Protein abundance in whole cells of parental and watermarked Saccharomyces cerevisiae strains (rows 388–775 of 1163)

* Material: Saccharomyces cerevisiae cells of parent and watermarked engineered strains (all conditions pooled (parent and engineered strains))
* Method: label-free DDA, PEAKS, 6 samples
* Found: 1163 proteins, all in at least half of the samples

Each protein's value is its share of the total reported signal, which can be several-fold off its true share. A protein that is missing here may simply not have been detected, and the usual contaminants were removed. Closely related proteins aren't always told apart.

* RRP5, rRNA biogenesis protein RRP5; 200 ppm
* YRB1, Ran-specific GTPase-activating protein 1; 200 ppm
* MET22, 3'(2'),5'-bisphosphate nucleotidase; 200 ppm
* HSP10, 10 kDa heat shock protein, mitochondrial; 200 ppm
* ATP14, ATP synthase subunit H, mitochondrial; 200 ppm
* IDI1, Isopentenyl-diphosphate delta-isomerase; 200 ppm
* CCT8, T-complex protein 1 subunit theta; 190 ppm
* RPT5, 26S proteasome regulatory subunit 6A; 190 ppm
* HIS5, Histidinol-phosphate aminotransferase; 190 ppm
* TY1B-ML2, Transposon Ty1-ML2 Gag-Pol polyprotein; 190 ppm, found in 5 of 6
* NEW1, [NU+] prion formation protein 1; 190 ppm
* VMA6, V-type proton ATPase subunit d; 190 ppm
* CIT2, Citrate synthase, peroxisomal; 190 ppm
* FUN12, Eukaryotic translation initiation factor 5B; 190 ppm
* RPE1, Ribulose-phosphate 3-epimerase; 190 ppm
* CPR6, Peptidyl-prolyl cis-trans isomerase CPR6; 190 ppm
* HSP104, Heat shock protein 104; 190 ppm
* YNL247W, Cysteine--tRNA ligase; 180 ppm
* SAC6, Fimbrin; 180 ppm
* CPR5, Peptidyl-prolyl cis-trans isomerase D; 180 ppm
* ABP1, Actin-binding protein; 180 ppm
* PRO2, Gamma-glutamyl phosphate reductase; 170 ppm
* APE3, Aminopeptidase Y; 170 ppm
* ALD5, Aldehyde dehydrogenase 5, mitochondrial; 170 ppm
* NPT1, Nicotinate phosphoribosyltransferase; 170 ppm
* ECM33, Cell wall protein ECM33; 170 ppm
* RPL40B, Ubiquitin-ribosomal protein eL40B fusion protein; 170 ppm
* SEC24, Protein transport protein SEC24; 170 ppm
* BFR1, Nuclear segregation protein BFR1; 170 ppm
* ARG3, Ornithine carbamoyltransferase; 170 ppm
* GCV2, Glycine dehydrogenase (decarboxylating), mitochondrial; 170 ppm
* PDX3, Pyridoxamine 5'-phosphate oxidase; 160 ppm
* SBP1, Single-stranded nucleic acid-binding protein; 160 ppm
* RPN2, 26S proteasome regulatory subunit RPN2; 160 ppm
* NAP1, Nucleosome assembly protein; 160 ppm
* ERG1, Squalene epoxidase ERG1; 160 ppm
* MBF1, Multiprotein-bridging factor 1; 160 ppm
* PYC2, Pyruvate carboxylase 2; 160 ppm
* ACH1, Acetyl-CoA hydrolase; 160 ppm
* TIF6, Eukaryotic translation initiation factor 6; 160 ppm
* MET13, Methylenetetrahydrofolate reductase 2; 160 ppm
* HMF1, Protein HMF1; 160 ppm
* BNA1, 3-hydroxyanthranilate 3,4-dioxygenase; 160 ppm
* YPL225W, Protein PBDC1 homolog; 150 ppm
* TRP2, Anthranilate synthase component 1; 150 ppm
* LEU2, 3-isopropylmalate dehydrogenase; 150 ppm
* ARB1, ABC transporter ATP-binding protein ARB1; 150 ppm
* OAC1, Mitochondrial oxaloacetate transport protein; 150 ppm
* SHB17, Sedoheptulose 1,7-bisphosphatase; 150 ppm
* MLC1, Myosin light chain 1; 150 ppm
* LSP1, Sphingolipid long chain base-responsive protein LSP1; 150 ppm
* SEC27, Coatomer subunit beta'; 150 ppm
* KGD1, 2-oxoglutarate dehydrogenase, mitochondrial; 140 ppm
* YNL208W, Uncharacterized protein YNL208W; 140 ppm
* PAA1, Polyamine N-acetyltransferase 1; 140 ppm
* URA5, Orotate phosphoribosyltransferase 1; 140 ppm
* NPL3, Serine/arginine (SR)-type shuttling mRNA binding protein NPL3; 140 ppm
* FAA4, Long-chain-fatty-acid--CoA ligase 4; 140 ppm
* CCT2, T-complex protein 1 subunit beta; 140 ppm
* GCN1, eIF-2-alpha kinase activator GCN1; 140 ppm
* RPL33B, Large ribosomal subunit protein eL33B; 140 ppm
* CPA1, Carbamoyl phosphate synthase arginine-specific small chain; 140 ppm
* SRV2, Adenylyl cyclase-associated protein; 140 ppm
* PUT2, Delta-1-pyrroline-5-carboxylate dehydrogenase, mitochondrial; 140 ppm
* RNA1, Ran GTPase-activating protein 1; 130 ppm
* EHT1, Medium-chain fatty acid ethyl ester synthase/esterase 2; 130 ppm
* RPT6, 26S proteasome regulatory subunit 8 homolog; 130 ppm
* RPL14A, Large ribosomal subunit protein eL14A; 130 ppm
* FUM1, Fumarate hydratase, mitochondrial; 130 ppm
* SVF1, Ceramide-binding protein SVF1; 130 ppm
* SEC31, Protein transport protein SEC31; 130 ppm
* MTD1, Methylenetetrahydrofolate dehydrogenase [NAD(+)]; 130 ppm
* GLY1, Low specificity L-threonine aldolase; 130 ppm
* SCS2, Vesicle-associated membrane protein-associated protein SCS2; 130 ppm
* OLE1, Acyl-CoA desaturase 1; 130 ppm
* RPL37B, Large ribosomal subunit protein eL37B; 120 ppm
* PMT1, Dolichyl-phosphate-mannose--protein mannosyltransferase 1; 120 ppm
* RPA135, DNA-directed RNA polymerase I subunit RPA135; 120 ppm
* DEF1, RNA polymerase II degradation factor 1; 120 ppm
* SPF1, Endoplasmic reticulum transmembrane helix translocase; 120 ppm, found in 3 of 6
* CCT6, T-complex protein 1 subunit zeta; 120 ppm
* TDH2, Glyceraldehyde-3-phosphate dehydrogenase 2; 120 ppm
* COP1, Coatomer subunit alpha; 120 ppm
* YIP3, Prenylated Rab acceptor 1; 120 ppm
* TPA1, Prolyl 3,4-dihydroxylase TPA1; 120 ppm
* UGP1, UTP--glucose-1-phosphate uridylyltransferase; 120 ppm
* ATP3, ATP synthase subunit gamma, mitochondrial; 120 ppm
* GAS1, 1,3-beta-glucanosyltransferase GAS1; 120 ppm
* PRE8, Proteasome subunit alpha type-2; 120 ppm
* YKR018C, IML2-like protein YKR018C; 120 ppm
* YMR099C, Glucose-6-phosphate 1-epimerase; 110 ppm
* URA6, Uridylate kinase; 110 ppm
* PUP2, Proteasome subunit alpha type-5; 110 ppm
* SRP1, Importin subunit alpha; 110 ppm
* CCT7, T-complex protein 1 subunit eta; 110 ppm
* MDH3, Malate dehydrogenase, peroxisomal; 110 ppm
* RAD23, UV excision repair protein RAD23; 110 ppm
* DYS1, Deoxyhypusine synthase; 110 ppm
* RPL26B, Large ribosomal subunit protein uL24B; 110 ppm
* RPS29B, Small ribosomal subunit protein uS14B; 110 ppm
* NHP2, H/ACA ribonucleoprotein complex subunit NHP2; 110 ppm
* RPN8, 26S proteasome regulatory subunit RPN8; 110 ppm
* GPD2, Glycerol-3-phosphate dehydrogenase [NAD(+)] 2, mitochondrial; 110 ppm
* YKT6, Synaptobrevin homolog YKT6; 110 ppm
* BDH1, (R,R)-butanediol dehydrogenase; 110 ppm
* PHO88, SRP-independent targeting protein 3; 110 ppm
* AHA1, Hsp90 co-chaperone AHA1; 110 ppm
* NDE1, External NADH-ubiquinone oxidoreductase 1, mitochondrial; 100 ppm
* NAT1, N-terminal acetyltransferase A complex subunit NAT1; 100 ppm
* RPN12, 26S proteasome regulatory subunit RPN12; 100 ppm
* GRX3, Monothiol glutaredoxin-3; 100 ppm
* PRO3, Pyrroline-5-carboxylate reductase; 100 ppm
* MCR1, NADH-cytochrome b5 reductase 2; 100 ppm
* GDI1, Rab GDP-dissociation inhibitor; 100 ppm
* CCT5, T-complex protein 1 subunit epsilon; 100 ppm
* RPA190, DNA-directed RNA polymerase I subunit RPA190; 100 ppm
* URA7, CTP synthase 1; 99 ppm
* PHB2, Prohibitin-2; 99 ppm
* PRS3, Ribose-phosphate pyrophosphokinase 3; 98 ppm
* ARP2, Actin-related protein 2; 98 ppm
* RPT2, 26S proteasome regulatory subunit 4 homolog; 97 ppm
* ERG5, C-22 sterol desaturase ERG5; 97 ppm
* GCS1, ADP-ribosylation factor GTPase-activating protein GCS1; 97 ppm
* FUR1, Uracil phosphoribosyltransferase; 96 ppm
* RPL9A, Large ribosomal subunit protein uL6A; 95 ppm
* YGR054W, Eukaryotic translation initiation factor 2A; 94 ppm
* FSH1, Family of serine hydrolases 1; 94 ppm
* RIB3, 3,4-dihydroxy-2-butanone 4-phosphate synthase; 93 ppm
* SEC61, Protein transport protein SEC61; 93 ppm
* PMT2, Dolichyl-phosphate-mannose--protein mannosyltransferase 2; 92 ppm
* PRE4, Proteasome subunit beta type-7; 92 ppm
* SAC1, Phosphatidylinositol-3-phosphatase SAC1; 92 ppm
* ODC2, Mitochondrial 2-oxodicarboxylate carrier 2; 92 ppm
* NOG1, Nucleolar GTP-binding protein 1; 92 ppm
* URA8, CTP synthase 2; 91 ppm
* ARA1, D-arabinose dehydrogenase [NAD(P)+] heavy chain; 90 ppm
* AIM45, Probable electron transfer flavoprotein subunit alpha, mitochondrial; 89 ppm
* TIM9, Mitochondrial import inner membrane translocase subunit TIM9; 87 ppm
* RPO21, DNA-directed RNA polymerase II subunit RPB1; 86 ppm
* MCK1, Protein kinase MCK1; 86 ppm
* GRE2, NADPH-dependent methylglyoxal reductase GRE2; 86 ppm
* TUB3, Tubulin alpha-3 chain; 86 ppm
* YMR315W, Uncharacterized protein YMR315W; 85 ppm
* MAP1, Methionine aminopeptidase 1; 85 ppm
* ALT1, Alanine aminotransferase, mitochondrial; 84 ppm
* UBC1, Ubiquitin-conjugating enzyme E2 1; 84 ppm
* ARF2, ADP-ribosylation factor 2; 84 ppm
* ARP3, Actin-related protein 3; 83 ppm
* TCP1, T-complex protein 1 subunit alpha; 83 ppm
* RPL4B, Large ribosomal subunit protein uL4B; 83 ppm
* RVB1, RuvB-like protein 1; 83 ppm
* NCL1, Multisite-specific tRNA:(cytosine-C(5))-methyltransferase; 82 ppm
* COX4, Cytochrome c oxidase subunit 4, mitochondrial; 82 ppm
* COX6, Cytochrome c oxidase subunit 6, mitochondrial; 82 ppm
* CYT1, Cytochrome c1, heme protein, mitochondrial; 82 ppm
* PRX1, Peroxiredoxin PRX1, mitochondrial; 81 ppm
* NSP1, Nucleoporin NSP1; 80 ppm
* MSS116, ATP-dependent RNA helicase MSS116, mitochondrial; 80 ppm
* SUI1, Eukaryotic translation initiation factor eIF-1; 80 ppm
* DBP6, ATP-dependent RNA helicase DBP6; 79 ppm
* SDH2, Succinate dehydrogenase [ubiquinone] iron-sulfur subunit, mitochondrial; 78 ppm
* NUG1, Nuclear GTP-binding protein NUG1; 78 ppm
* RPC40, DNA-directed RNA polymerases I and III subunit RPAC1; 78 ppm
* TPM1, Tropomyosin-1; 78 ppm
* GAR1, H/ACA ribonucleoprotein complex subunit GAR1; 77 ppm
* NFS1, Cysteine desulfurase, mitochondrial; 77 ppm
* RNR1, Ribonucleoside-diphosphate reductase large chain 1; 77 ppm
* SMT3, Ubiquitin-like protein SMT3; 76 ppm, found in 4 of 6
* PHB1, Prohibitin-1; 75 ppm
* SSH1, Sec sixty-one protein homolog; 75 ppm
* HAM1, Inosine triphosphate pyrophosphatase; 75 ppm
* ATP5, ATP synthase subunit 5, mitochondrial; 75 ppm
* TMA7, Translation machinery-associated protein 7; 75 ppm
* POL30, Proliferating cell nuclear antigen; 75 ppm
* MNP1, Large ribosomal subunit protein bL12m; 75 ppm
* SMI1, Cell wall assembly regulator SMI1; 74 ppm
* ADE16, Bifunctional purine biosynthesis protein ADE16; 74 ppm
* SCL1, Proteasome subunit alpha type-1; 73 ppm
* POM152, Nucleoporin POM152; 73 ppm
* ARX1, Probable metalloprotease ARX1; 73 ppm
* CPS1, Carboxypeptidase S; 73 ppm
* YHR112C, Uncharacterized trans-sulfuration enzyme YHR112C; 72 ppm
* DAK1, Dihydroxyacetone kinase 1; 72 ppm
* RPN10, 26S proteasome regulatory subunit RPN10; 72 ppm
* DSK2, Ubiquitin domain-containing protein DSK2; 71 ppm
* RAS2, Ras-like protein 2; 70 ppm
* PMU1, Probable phosphoglycerate mutase PMU1; 70 ppm
* PFY1, Profilin; 70 ppm
* MIS1, C-1-tetrahydrofolate synthase, mitochondrial; 69 ppm
* MXR1, Peptide methionine sulfoxide reductase; 69 ppm
* SUI2, Eukaryotic translation initiation factor 2 subunit alpha; 68 ppm
* TY1A-ML2, Transposon Ty1-ML2 Gag polyprotein; 68 ppm
* EDE1, EH domain-containing and endocytosis protein 1; 68 ppm
* RPT4, 26S proteasome subunit RPT4; 67 ppm, found in 5 of 6
* CCS1, Superoxide dismutase 1 copper chaperone; 67 ppm
* PRE2, Proteasome subunit beta type-5; 67 ppm
* FPR3, Peptidyl-prolyl cis-trans isomerase; 66 ppm
* RPN5, 26S proteasome regulatory subunit RPN5; 66 ppm
* PRS5, Ribose-phosphate pyrophosphokinase 5; 66 ppm
* ERG4, Delta(24(24(1)))-sterol reductase ERG4; 66 ppm
* ERG26, Sterol-4-alpha-carboxylate 3-dehydrogenase ERG26, decarboxylating; 65 ppm
* FSF1, Sideroflexin FSF1; 64 ppm
* SUI3, Eukaryotic translation initiation factor 2 subunit beta; 64 ppm
* SPT5, Transcription elongation factor SPT5; 64 ppm
* CHO2, Phosphatidylethanolamine N-methyltransferase; 64 ppm
* PRE6, Proteasome subunit alpha type-4; 63 ppm
* YPT32, GTP-binding protein YPT32/YPT11; 63 ppm
* TIF34, Eukaryotic translation initiation factor 3 subunit I; 62 ppm
* HAS1, ATP-dependent RNA helicase HAS1; 61 ppm
* QCR8, Cytochrome b-c1 complex subunit 8, mitochondrial; 60 ppm
* PRS1, Ribose-phosphate pyrophosphokinase 1; 60 ppm
* RTS1, Serine/threonine-protein phosphatase 2A 56 kDa regulatory subunit delta isoform; 60 ppm
* RFA1, Replication factor A protein 1; 60 ppm
* MET16, Phosphoadenosine phosphosulfate reductase; 59 ppm
* ATP4, ATP synthase subunit 4, mitochondrial; 59 ppm
* TUP1, General transcriptional corepressor TUP1; 59 ppm
* YPT1, GTP-binding protein YPT1; 59 ppm
* TOH1, Probable circularly permuted 1,3-beta-glucanase YJL171C; 58 ppm
* RPN6, 26S proteasome regulatory subunit RPN6; 57 ppm
* KRE33, RNA cytidine acetyltransferase; 56 ppm
* TOM22, Mitochondrial import receptor subunit TOM22; 54 ppm
* MAM33, Mitochondrial acidic protein MAM33; 54 ppm
* YLR257W, Uncharacterized protein YLR257W; 54 ppm
* CKA2, Casein kinase II subunit alpha'; 54 ppm, found in 5 of 6
* COX2, Cytochrome c oxidase subunit 2; 54 ppm
* NCP1, NADPH--cytochrome P450 reductase; 53 ppm
* VPS21, Vacuolar protein sorting-associated protein 21; 53 ppm
* EMP24, Endosomal protein P24B; 52 ppm
* GPP2, Glycerol-1-phosphate phosphohydrolase 2; 52 ppm, found in 5 of 6
* COX5A, Cytochrome c oxidase subunit 5A, mitochondrial; 52 ppm
* MTC1, Maintenance of telomere capping protein 1; 52 ppm
* MGE1, GrpE protein homolog, mitochondrial; 52 ppm
* PRE3, Proteasome subunit beta type-1; 52 ppm, found in 5 of 6
* HEM2, Delta-aminolevulinic acid dehydratase; 51 ppm
* APE1, Vacuolar aminopeptidase 1; 51 ppm
* RVS167, Reduced viability upon starvation protein 167; 50 ppm
* SEC28, Coatomer subunit epsilon; 50 ppm
* RPL14B, Large ribosomal subunit protein eL14B; 50 ppm, found in 5 of 6
* RDI1, Rho GDP-dissociation inhibitor; 50 ppm
* RPN11, Ubiquitin carboxyl-terminal hydrolase RPN11; 50 ppm
* SFM1, Protein arginine N-methyltransferase SFM1; 50 ppm
* FPR2, Peptidyl-prolyl cis-trans isomerase FPR2; 49 ppm
* ERG12, Mevalonate kinase; 49 ppm
* FMP52, Protein FMP52, mitochondrial; 49 ppm
* PRB1, Cerevisin; 49 ppm
* YCP4, Flavoprotein-like protein YCP4; 49 ppm
* TRM1, tRNA (guanine(26)-N(2))-dimethyltransferase, mitochondrial; 49 ppm
* TRP3, Multifunctional tryptophan biosynthesis protein; 48 ppm
* SPT6, Transcription elongation factor SPT6; 48 ppm
* UBP6, Ubiquitin carboxyl-terminal hydrolase 6; 48 ppm
* YPR1, Aldehyde reductase YPR1; 48 ppm
* GRX5, Monothiol glutaredoxin-5, mitochondrial; 48 ppm
* SCS7, Ceramide very long chain fatty acid hydroxylase SCS7; 48 ppm
* SEC26, Coatomer subunit beta; 48 ppm
* MCA1, Metacaspase-1; 48 ppm
* SHP1, UBX domain-containing protein 1; 48 ppm
* RPT1, 26S proteasome regulatory subunit 7 homolog; 47 ppm
* TOM70, Mitochondrial import receptor subunit TOM70; 47 ppm
* YKL033W-A, Probable pseudouridine-5'-phosphatase YKL033W-A; 47 ppm
* RPT3, 26S proteasome regulatory subunit 6B homolog; 47 ppm
* RHO1, GTP-binding protein RHO1; 47 ppm
* GPD1, Glycerol-3-phosphate dehydrogenase [NAD(+)] 1; 47 ppm
* PRE1, Proteasome subunit beta type-4; 47 ppm
* HEM15, Ferrochelatase, mitochondrial; 47 ppm
* YER156C, MYG1 protein YER156C; 46 ppm
* VMA8, V-type proton ATPase subunit D; 46 ppm, found in 5 of 6
* NDI1, Rotenone-insensitive NADH-ubiquinone oxidoreductase, mitochondrial; 46 ppm
* APE2, Aminopeptidase 2, mitochondrial; 46 ppm
* NCE102, Non-classical export protein 2; 46 ppm
* NOP7, Pescadillo homolog; 45 ppm
* HMO1, High mobility group protein 1; 45 ppm
* NUP2, Nucleoporin NUP2; 44 ppm
* ELO2, Fatty acid elongase 2; 44 ppm, found in 5 of 6
* UBC4, Ubiquitin-conjugating enzyme E2 4; 44 ppm, found in 5 of 6
* GAS5, 1,3-beta-glucanosyltransferase GAS5; 43 ppm
* EMC1, ER membrane protein complex subunit 1; 43 ppm
* MET1, Uroporphyrinogen-III C-methyltransferase; 43 ppm
* PNC1, Nicotinamidase; 43 ppm, found in 5 of 6
* RPN9, 26S proteasome regulatory subunit RPN9; 43 ppm
* PGM1, Phosphoglucomutase 1; 43 ppm
* DBP5, ATP-dependent RNA helicase DBP5; 43 ppm
* YNR021W, UPF0674 endoplasmic reticulum membrane protein YNR021W; 43 ppm
* RPB8, DNA-directed RNA polymerases I, II, and III subunit RPABC3; 43 ppm
* MDM38, Mitochondrial distribution and morphology protein 38; 42 ppm
* HSP12, 12 kDa heat shock protein; 42 ppm
* SNZ1, Pyridoxal 5'-phosphate synthase subunit SNZ1; 42 ppm
* QNS1, Glutamine-dependent NAD(+) synthetase; 42 ppm
* HXT1, Low-affinity glucose transporter HXT1; 41 ppm
* KAP95, Importin subunit beta-1; 41 ppm
* RPL9B, Large ribosomal subunit protein uL6B; 41 ppm
* NOC2, Nucleolar complex protein 2; 41 ppm
* ETT1, Enhancer of translation termination 1; 41 ppm
* WBP1, Dolichyl-diphosphooligosaccharide--protein glycosyltransferase subunit WBP1; 41 ppm
* PMA2, Plasma membrane ATPase 2; 40 ppm, found in 3 of 6
* BCY1, cAMP-dependent protein kinase regulatory subunit; 40 ppm
* PRE9, Proteasome subunit alpha type-3; 40 ppm
* YDL124W, NADPH-dependent alpha-keto amide reductase; 40 ppm
* CCP1, Cytochrome c peroxidase, mitochondrial; 40 ppm
* STE24, CAAX prenyl protease 1; 39 ppm
* MDJ1, DnaJ homolog 1, mitochondrial; 39 ppm
* MIA40, Mitochondrial intermembrane space import and assembly protein 40; 39 ppm, found in 5 of 6
* MRPL15, Large ribosomal subunit protein mL57; 39 ppm
* UBC13, Ubiquitin-conjugating enzyme E2 13; 39 ppm, found in 5 of 6
* KTR1, Alpha-1,2 mannosyltransferase KTR1; 39 ppm
* TRM112, Multifunctional methyltransferase subunit TRM112; 38 ppm
* RRP1, Ribosomal RNA-processing protein 1; 38 ppm
* RET3, Coatomer subunit zeta; 37 ppm, found in 5 of 6
* RPB5, DNA-directed RNA polymerases I, II, and III subunit RPABC1; 37 ppm, found in 5 of 6
* TIM50, Mitochondrial import inner membrane translocase subunit TIM50; 37 ppm
* RHO3, GTP-binding protein RHO3; 36 ppm
* COX13, Cytochrome c oxidase subunit 13, mitochondrial; 36 ppm
* FET3, Iron transport multicopper oxidase FET3; 36 ppm
* WWM1, WW domain-containing protein WWM1; 36 ppm
* BGL2, Glucan 1,3-beta-glucosidase; 36 ppm
* CMD1, Calmodulin; 36 ppm
* PRP43, Pre-mRNA-splicing factor ATP-dependent RNA helicase PRP43; 35 ppm
* PRE10, Probable proteasome subunit alpha type-7; 35 ppm
* FES1, Hsp70 nucleotide exchange factor FES1; 35 ppm
* MRI1, Methylthioribose-1-phosphate isomerase; 35 ppm
* BNA5, Kynureninase; 34 ppm
* TCB3, Tricalbin-3; 34 ppm
* TIM44, Mitochondrial import inner membrane translocase subunit TIM44; 34 ppm
* MSC7, Putative aldehyde dehydrogenase-like protein YHR039C; 34 ppm
* HRP1, Nuclear polyadenylated RNA-binding protein 4; 34 ppm
* PUF6, Pumilio homology domain family member 6; 34 ppm
* YPT7, Ypt/Rab-type GTPase YPT7; 34 ppm
* RSP5, E3 ubiquitin-protein ligase RSP5; 34 ppm
* RPB2, DNA-directed RNA polymerase II subunit RPB2; 34 ppm
* PTC2, Protein phosphatase 2C homolog 2; 34 ppm
* EBP2, rRNA-processing protein EBP2; 34 ppm
* ERB1, Ribosome biogenesis protein ERB1; 34 ppm
* VMA7, V-type proton ATPase subunit F; 34 ppm
* QCR7, Cytochrome b-c1 complex subunit 7, mitochondrial; 34 ppm
* NAB3, Nuclear polyadenylated RNA-binding protein 3; 33 ppm, found in 5 of 6
* GRE3, NADPH-dependent aldose reductase GRE3; 33 ppm, found in 5 of 6
* PUS1, tRNA pseudouridine synthase 1; 33 ppm
* CDC28, Cyclin-dependent kinase 1; 33 ppm, found in 5 of 6
* ASP1, L-asparaginase 1; 32 ppm
* DPL1, Sphingosine-1-phosphate lyase; 32 ppm
* EAP1, Protein EAP1; 32 ppm
* RPB4, DNA-directed RNA polymerase II subunit RPB4; 31 ppm
* ERP1, Protein ERP1; 31 ppm
* YBL036C, Pyridoxal phosphate homeostasis protein; 31 ppm
* SEC4, Ras-related protein SEC4; 31 ppm
* AIP1, Actin-interacting protein 1; 31 ppm
* GCN20, Protein GCN20; 31 ppm, found in 5 of 6
* IFA38, Very-long-chain 3-oxoacyl-CoA reductase; 31 ppm
* KAP104, Importin subunit beta-2; 31 ppm
* RRP12, Ribosomal RNA-processing protein 12; 31 ppm
* RKI1, Ribose-5-phosphate isomerase; 31 ppm
* ENP1, Essential nuclear protein 1; 31 ppm
* ERG27, 3-keto-steroid reductase ERG27; 31 ppm, found in 5 of 6
* PDH1, Probable 2-methylcitrate dehydratase; 31 ppm
* ARC18, Actin-related protein 2/3 complex subunit 3; 31 ppm
* HYR1, Glutathione peroxidase-like peroxiredoxin HYR1; 31 ppm
* TIM10, Mitochondrial import inner membrane translocase subunit TIM10; 30 ppm
* DLD2, D-2-hydroxyglutarate--pyruvate transhydrogenase DLD2; 30 ppm
* SSD1, Protein SSD1; 30 ppm
* LSG1, Large subunit GTPase 1; 30 ppm
* YHI9, Uncharacterized isomerase YHI9; 30 ppm
* ZRC1, Vacuolar zinc transporter ZRC1; 30 ppm
* GGA2, ADP-ribosylation factor-binding protein GGA2; 29 ppm
* RIP1, Cytochrome b-c1 complex subunit Rieske, mitochondrial; 29 ppm
* ERV29, ER-derived vesicles protein ERV29; 29 ppm
* TSC13, Very-long-chain enoyl-CoA reductase; 28 ppm
* CDC10, Cell division control protein 10; 28 ppm
* MET8, Siroheme biosynthesis protein MET8; 28 ppm, found in 4 of 6
* YPD1, Phosphorelay intermediate protein YPD1; 28 ppm
* CPT1, Cholinephosphotransferase 1; 28 ppm
* MNN9, Mannan polymerase complexes subunit MNN9; 28 ppm, found in 5 of 6
* NIT3, Omega-amidase NIT3; 28 ppm
* SPC2, Signal peptidase complex subunit 2; 27 ppm
* GSH1, Glutamate--cysteine ligase; 27 ppm
* ALO1, D-arabinono-1,4-lactone oxidase; 27 ppm
* HSP31, Glutathione-independent glyoxalase HSP31; 27 ppm
* RLP7, Ribosome biogenesis protein RLP7; 27 ppm
* ARC15, Actin-related protein 2/3 complex subunit 5; 26 ppm, found in 5 of 6
* SRO9, RNA-binding protein SRO9; 26 ppm
* YIF1, Protein transport protein YIF1; 26 ppm
* POB3, FACT complex subunit POB3; 25 ppm
* ENT3, Epsin-3; 25 ppm
* ARC40, Actin-related protein 2/3 complex subunit 1; 25 ppm, found in 5 of 6
* GCD2, Translation initiation factor eIF2B subunit delta; 25 ppm
* SLC1, 1-acyl-sn-glycerol-3-phosphate acyltransferase; 25 ppm
* SFB3, SED5-binding protein 3; 25 ppm
* HSP78, Heat shock protein 78, mitochondrial; 25 ppm
* FOL2, GTP cyclohydrolase 1; 25 ppm
* CLC1, Clathrin light chain; 24 ppm